== Cmbl Carboxymethylenebutenolidase homolog, Mus musculus ==

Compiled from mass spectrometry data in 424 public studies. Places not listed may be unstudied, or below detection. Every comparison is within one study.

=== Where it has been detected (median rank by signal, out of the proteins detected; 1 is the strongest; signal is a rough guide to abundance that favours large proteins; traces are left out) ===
• gonadal adipose tissue: #220 of 6400 (1 study)
• subcutaneous adipose tissue: #360 of 6200 (2 studies, 280 to 440)
• gastrocnemius muscle: #240 of 2700 (7 studies, 190 to 440)
• extensor digitorum longus muscle: #270 of 3400 (2 studies, 250 to 300)
• flexor digitorum brevis muscle: #200 of 1700 (1 study)
• visceral adipose tissue: #420 of 6300 (2 studies, 420 to 430)
• subcutaneous white adipose tissue: #420 of 6100 (3 studies, 280 to 1400)
• epididymal white adipose tissue: #410 of 4800 (5 studies, 130 to 980)
• urine: #320 of 2000 (1 study)
• tibialis anterior muscle: #330 of 1900 (4 studies, 230 to 480)
• rectus femoris muscle: #400 of 2700 (1 study)
• skeletal muscle: #440 of 3200 (17 studies, middle half 340 to 710)
• splenic red pulp macrophages: #630 of 6400 (1 study)
• muscle: #470 of 3500 (3 studies, 400 to 540)
• quadriceps muscle: #460 of 3100 (3 studies, 400 to 570)
• kidney: #580 of 5100 (27 studies, middle half 460 to 780)
• liver: #570 of 4400 (98 studies, middle half 410 to 670)
• kidney tubules: #690 of 6100 (2 studies, 630 to 750)
• diaphragm: #730 of 6100 (1 study)
• kidney cortex: #390 of 1700 (1 study)
• triceps brachii muscle: #440 of 2000 (1 study)
• sciatic nerve: #840 of 6400 (5 studies, 700 to 1200)
• soleus muscle: #640 of 3500 (8 studies, middle half 520 to 720)
• jejunum: #740 of 4500 (4 studies, 430 to 1300)
• right ventricle: #790 of 4800 (4 studies, 740 to 1300)
• small intestine: #910 of 6000 (2 studies, 520 to 1300)
• plantaris muscle: #200 of 300 (1 study)
• gonadal white adipose tissue: #400 of 1000 (1 study)
• left ventricle: #840 of 4700 (6 studies, 640 to 1200)
• left atrium: #930 of 5300 (2 studies, 740 to 1100)
• large intestine: #1100 of 7300 (1 study)
• circle of Willis: #830 of 4000 (1 study)
• gonadal white adipocytes: #1200 of 7600 (1 study)
• cerebrospinal fluid: #590 of 1900 (4 studies, 470 to 720)
• heart: #840 of 3600 (33 studies, middle half 670 to 1300)
• adipose tissue: #1100 of 6500 (1 study)
• right atrium: #1100 of 5500 (2 studies, 750 to 1400)
• heart infarct border zone: #790 of 2900 (1 study)
• muscle-tendon junction: #860 of 3400 (1 study)
• heart left ventricle: #800 of 2900 (7 studies, 690 to 2100)
• NSC-34 cells: #1200 of 6300 (1 study)
• peripheral nerve: #860 of 2900 (1 study)
• intestine: #1200 of 6000 (4 studies, 430 to 1900)
• primary hepatocytes: #1100 of 4900 (2 studies, 570 to 1700)
• hepatocytes: #1000 of 3900 (5 studies, 290 to 2200)
• tendon: #1000 of 3600 (1 study)
• cardiomyocytes: #720 of 1800 (3 studies, 610 to 800)
• Hepa 1-6 cells: #1400 of 6100 (2 studies, 530 to 2300)
• ileum: #1100 of 3800 (2 studies, 780 to 1500)
• stomach: #1700 of 7700 (3 studies, 1300 to 2800)
• hypothalamus: #1400 of 5000 (8 studies, middle half 1200 to 1600)
• brown adipose tissue: #1200 of 3800 (12 studies, middle half 1000 to 1300)
• 3T3-L1 adipocytes: #940 of 2200 (1 study)
• dorsal root ganglion: #1800 of 7900 (3 studies, 1200 to 2700)
• cecum: #1300 of 4200 (1 study)
• kidney (Mus musculus with Mouse kidney parvovirus): #950 of 2100 (1 study)
• pancreatic islets: #1600 of 5900 (5 studies, 1000 to 2000)
• C2C12 myotubes: #1300 of 3600 (3 studies, 740 to 4200)
• MIN6 cells: #2000 of 8300 (1 study)
• bone marrow: #1900 of 7600 (2 studies, 1200 to 2700)
• nucleus pulposus: #1500 of 4300 (1 study)
• proximal colon: #1800 of 5900 (1 study)
• forepaw: #1000 of 1800 (1 study)
• colon: #1700 of 4800 (7 studies, 840 to 3900)
• spinal cord: #1500 of 3500 (3 studies, 1000 to 1900)
• thoracic aorta: #2200 of 7900 (1 study)
• glomeruli: #2500 of 9700 (1 study)
• distal colon: #2000 of 6000 (1 study)
• testis: #2000 of 5900 (7 studies, 1200 to 4800)
• spleen: #2200 of 7000 (10 studies, middle half 1400 to 2600)
• nucleus accumbens: #1900 of 5400 (1 study)
• intestinal organoids: #1700 of 4400 (2 studies, 1400 to 2100)
• thalamus: #2500 of 8800 (1 study)
• NCU10K cells: #1600 of 3600 (1 study)
• pelvis: #2100 of 6100 (1 study)
• pancreas: #2400 of 7400 (2 studies, 540 to 4200)
• glomerulus: #2000 of 5100 (4 studies, 720 to 2700)
• alveolar macrophages: #1800 of 4000 (1 study)
• blood plasma: #1400 of 2400 (1 study)
• lung: #2200 of 6000 (16 studies, middle half 2000 to 2700)
• midbrain: #2000 of 5100 (1 study)
• mammary xenograft tumor (Homo sapiens with Mus musculus): #2600 of 8100 (1 study)
• ovary: #2400 of 6900 (2 studies, 1600 to 3200)
• submandibular gland: #1800 of 3900 (1 study)
• AML12 cells: #1900 of 4100 (3 studies, 1500 to 2300)
• cortex: #2200 of 5400 (2 studies, 1700 to 2700)
• brain: #2300 of 5800 (33 studies, middle half 1800 to 2900)
• small intestine epithelium: #2000 of 4200 (2 studies, 1300 to 2700)
• cerebral cortex: #2500 of 6500 (10 studies, middle half 2200 to 2900)
• hepatoma cells: #2900 of 8600 (1 study)
• astrocytes: #2600 of 6800 (2 studies, 1900 to 3300)
• colon (Mus musculus with Citrobacter rodentium): #2200 of 4700 (1 study)
• intestinal epithelial cells: #2800 of 7300 (1 study)
• kidney glomerulus: #3100 of 8800 (1 study)
• sublingual gland: #2200 of 3900 (1 study)
• podocytes: #2100 of 3500 (1 study)
• hippocampus: #2500 of 4800 (29 studies, middle half 2100 to 2800)
• blastocyst: #2600 of 5200 (2 studies, 2200 to 3000)
• C2C12 cells: #2900 of 6100 (2 studies, 1700 to 4000)
• prefrontal cortex: #2900 of 6200 (3 studies, 2300 to 3100)
• colon epithelial cells: #3100 of 6800 (3 studies, 2100 to 4100)
• forebrain: #3400 of 7600 (1 study)
• striatum: #3000 of 6100 (6 studies, 2000 to 3700)
• cancer-associated fibroblasts: #2900 of 5500 (1 study)
• olfactory bulb: #2800 of 4800 (2 studies, 1500 to 4100)
• paw skin: #3400 of 6900 (2 studies, 1800 to 4900)
• gastric epithelial cells: #2700 of 4400 (1 study)
• embryonic fibroblasts: #3900 of 8800 (1 study)
• cerebellum: #3400 of 6500 (2 studies, 3200 to 3500)
• corpus callosum: #3300 of 5100 (2 studies, 3100 to 3400)
• bone marrow-derived macrophages: #3600 of 6300 (2 studies, 3000 to 4300)
• B16 cells: #3500 of 5600 (1 study)
• pancreatic cancer organoids: #3400 of 5100 (1 study)
• liver sinusoidal endothelial cells: #3900 of 6500 (1 study)
• neural retina: #3600 of 5300 (1 study)
• colon epithelium (Mus musculus with Citrobacter rodentium): #3900 of 6300 (1 study)
• cortical astrocytes: #4100 of 6500 (1 study)
• lung tumor: #3800 of 5500 (1 study)
• B16-F10 cells: #4400 of 7400 (1 study)
• ML-1 cells: #4300 of 7000 (1 study)
• N9 microglia: #4300 of 6300 (1 study)
• IMG microglial cells: #4800 of 7300 (1 study)
• BV-2 cells: #5600 of 8100 (1 study)

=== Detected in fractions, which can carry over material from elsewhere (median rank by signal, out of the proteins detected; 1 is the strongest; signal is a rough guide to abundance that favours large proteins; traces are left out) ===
• skeletal muscle, soluble fraction: #220 of 3100 (1 study)
• gastrocnemius muscle, soluble fraction: #320 of 4300 (1 study)
• kidney, nuclear extract: #560 of 7200 (1 study)
• liver, nuclear extract: #550 of 6500 (1 study)
• liver, cytoplasm: #580 of 6600 (1 study)
• heart left ventricle, soluble fraction: #590 of 5500 (1 study)
• gonadal white adipocytes, culture medium: #680 of 6900 (1 study)
• small intestine, extracellular vesicles: #270 of 900 (1 study)
• skeletal muscle, cytosol: #350 of 1500 (1 study)
• liver, post-nuclear supernatant: #610 of 3800 (1 study)
• primary hepatocytes, culture medium: #630 of 2900 (1 study)
• liver, membranes: #760 of 3500 (1 study)
• liver, mitochondria: #650 of 2400 (3 studies, 300 to 710)
• brain microvessels, microvascular fragments: #1800 of 9100 (1 study)
• heart, membranes: #1300 of 4900 (1 study)
• hippocampus, cytosol: #2100 of 7800 (1 study)
• cerebral cortex, cytosol: #2300 of 8200 (1 study)

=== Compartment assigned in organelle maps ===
• cytoplasm: liver

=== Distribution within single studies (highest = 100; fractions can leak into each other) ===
• right ventricle 100, left ventricle 95, left atrium 45, right atrium 34
• liver 100, kidney 85, brain 28
• kidney 100, spleen 12, lung 9
• cerebral cortex 100, hippocampus 87, cerebellum 46
• liver 100, kidney 72, brain 21
• skeletal muscle 100, gonadal adipose tissue 51, kidney 49, subcutaneous white adipose tissue 43, down to lung 4
• sciatic nerve 100, paw skin 33, dorsal root ganglion 29, dorsal spinal cord 29
• striatum 100, tectum 98, hippocampus 85, septum 84, down to cerebellum 39

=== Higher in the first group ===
• differentiated enterocyte-like state (Wnt inhibition with IWP-2) vs crypt-like state (Wnt stimulation with CHIR99021) — mini-gut organoids grown from mouse Lgr5+ intestinal stem cells in Matrigel — 11x (n=3)
• differentiated (Wnt inhibition, IWP-2) vs crypt-like (Wnt stimulation, CHIR99021) — mini-gut organoids grown in Matrigel from mouse Lgr5+ intestinal stem cells — 12x (n=3)
• 4-OHT-induced Cdk8 deletion (Cdk8/19 knockout) vs ethanol vehicle — small intestinal organoids from VillinCreER T2 Cdk8 flox/flox Cdk19 knockout mice — 1.8x (n=3)
• 4 weeks vs 1 week of age — kidney of C57BL/6J mice — 2.8x (n=10)
• high-fat diet vs chow diet, both vehicle-treated — ultrapure mitochondria isolated from liver of adult male C57BL/6N mice on a high-fat diet vs ultrapure mitochondria isolated from liver of adult male C57BL/6N mice on a chow diet — 2.2x (n=3)
• 4 weeks vs 1 week of age — liver of C57BL/6J mice — 2x (n=10)
• lanifibranor (30 mg/kg, 21 days) vs vehicle — liver of female Lal-/- (lysosomal acid lipase-deficient) mice — 2.1x (n=4)
• tirapazamine-resistant subline (kept in 5 µM tirapazamine) vs parental line — mouse MH22a hepatoma cells — 1.7x (n=3)
• 24 h 2D culture of primary hepatocytes vs whole liver — primary hepatocytes isolated from liver of adult male C57BL/6NTac mice and 2D-cultured vs liver of adult male C57BL/6NTac mice — 2x (n=8)
• 14-week-old vs 4-week-old females — sciatic nerve of C57BL/6J mice — 1.8x (n=3)
• 4 weeks vs 1 week of age — spleen of C57BL/6J mice — 1.6x (n=10)

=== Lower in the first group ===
• Lactobacillus reuteri lysate vs untreated, day 8 of differentiation — 3T3-L1 adipocytes differentiated in culture — 7.6x (n=4)
• Igf2 GGCT motif deletion vs wild type — C2C12 mouse myoblast cell lysates — 3.8x
• T-cadherin siRNA vs control siRNA — C2C12 mouse myotubes — 1.7x (n=4)
• sorafenib vs DMSO — C2C12 mouse myotubes — 3.2x (n=3)
• wild-type C. rodentium-attached cells (6 dpi) vs uninfected — EpCAM+ colonic epithelial cells sorted from distal colon of C57BL/6 mice — 2.7x (n=3)
• CRM12 C. rodentium-attached cells (6 dpi) vs uninfected — EpCAM+ colonic epithelial cells sorted from distal colon of C57BL/6 mice — 2.7x (n=3)
• 8 weeks high-fat diet vs 8 weeks regular chow — epididymal visceral white adipose tissue of mice — 5x (n=5)
• 4 weeks high-fat diet then 4 weeks chow vs 8 weeks regular chow — epididymal visceral white adipose tissue of mice — 7.4x (n=5)
• COX10 knockout vs wild type — gastrocnemius muscle of adult male mice — 2.7x (n=3)
• medium from Atg7 knockout adipocytes vs medium from wild type adipocytes, both on high-fat diet — medium conditioned for 24 h by gonadal white adipose tissue adipocytes from high-fat-diet-fed mice — 1.9x (n=4)
• Bud23 knockout (Mck-Cre) vs Cre-negative littermate control — hearts of 26-day-old Bud23 fl/fl mice — 2.7x (n=3)
• cardiac-specific Cox10 knockout vs wild type — heart of young mice — 1.8x (n=5)
• LPS (24 h) vs untreated, in wild type cells — immortalized adult-derived mouse microglial (IMG) cells — 1.7x (n=3)
• wild-type Citrobacter rodentium infection vs uninfected — intestinal epithelial cells isolated from the colon of mice — 2.2x (n=2)
• unilateral ureteral obstruction vs sham operation — kidney of adult mice — 29x (n=5)
• DEN-induced tumor vs saline-treated liver — mitochondria isolated from liver of adult C3H/HeJ mice — 5.4x (n=8)
• DEN-induced tumor vs nontumor tissue of DEN-treated mice — mitochondria isolated from liver of adult C3H/HeJ mice — 3x (n=9)
• Apc/Smad4 intestinal cancer cachexia vs wild-type littermates, females — liver of C57BL/6N-background mice — 2.1x (n=2)
• Apc/Smad4 intestinal cancer cachexia vs wild-type littermates, males — liver of C57BL/6N-background mice — 1.8x (n=2)
• SEKI melanoma xenograft cachexia vs tumour-free controls, females — liver of BALB/c nude mice — 1.7x (n=2)
• SEKI melanoma xenograft cachexia vs tumour-free controls, males — liver of BALB/c nude mice — 1.4x (n=2)
• CCl4 vs olive oil control — liver of male C57BL/6 mice — 1.6x (n=3)
• hepatocyte Tsc1 knockout with RagA GTP vs wild type — livers of adult female mice after 24 h fasting — 1.9x (n=4)
• liver-specific Lonp1 knockout vs wild type — liver of mice — 2x (n=3)
• hepatocyte-specific Atg7 knockout vs control — cytoplasmic fraction of livers from 3-month-old C57BL/6 mice — 1.8x
• 32 °C vs 37 °C, both in 350 mOsm/l medium — quiescent primary lung fibroblasts from mice, grown to confluence in culture — 1.3x (n=2)
• poly(I:C) (10 µg/ml, 24 h) vs untrained — macrophages differentiated in culture from mouse Hoxb8 progenitors with M-CSF — 1.9x (n=4)
• beta-cell Vps41 knockout vs floxed control — pancreatic islets of female mice — 1.9x (n=3)
• Pkp2 conditional knockout vs control — right ventricle of mice — 1.5x (n=5)
• spared nerve injury vs sham surgery, 14 days after — sciatic nerve of 4-week-old male mice — 1.6x (n=6)

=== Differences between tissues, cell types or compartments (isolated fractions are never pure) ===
• isolated brain endothelial cells vs full brain tissue — Mus musculus — 4.9x lower (n=4)
• kidney vs brain — Mus musculus — 3x higher (n=2)
• kidney vs brain — Mus musculus — 3.4x higher (n=2)
• kidney vs liver, ZT10 — Mus musculus nuclear extract — 2.1x lower (n=3)
• left atrium vs left ventricle — heart tissue of mice — 1.8x lower (n=3)
• lobule layer 8 vs lobule layer 1 — hepatocytes sorted by CD73 and E-cadherin from mouse liver — 1.7x lower (n=5)
• liver vs brain — Mus musculus — 3.6x higher (n=2)
• liver vs brain — Mus musculus — 4.7x higher (n=2)
• lung vs kidney — Mus musculus — 9x lower (n=3)
• lung vs liver — Mus musculus membranes — quantified only in Liver untreated (n=3)
• lung vs liver, ZT7 — Mus musculus nuclear extract — 5.4x lower (n=3)
• lung vs liver, ZT10 — Mus musculus nuclear extract — 22x lower (n=3)
• podocytes vs endothelial cells — Mus musculus — 4x higher (n=5)
• right atrium vs right ventricle — heart tissue of mice — 2.9x lower (n=3)
• thymus vs spleen — Mus musculus — quantified only in spleen (n=3)